== Hnrnpab, Heterogeneous nuclear ribonucleoprotein A/B, Cricetulus griseus ==

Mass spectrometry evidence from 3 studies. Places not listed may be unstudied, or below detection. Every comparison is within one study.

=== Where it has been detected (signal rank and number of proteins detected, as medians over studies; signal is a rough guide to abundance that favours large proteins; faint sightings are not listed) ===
CHO-K1 cells: rank 74 of 820 (2 studies, 73 to 76)
CHO cells: rank 91 of 1100 (1 study)

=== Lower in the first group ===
concentrated feed (hyperosmolality) vs control medium addition, day 6 [CHO DP-12 cells in fed-batch suspension culture, day 6]: 1.5× (n=4)
late death phase vs logarithmic phase [CHO-K1 suspension cells from bioreactor cultures]: 4.5× (n=2)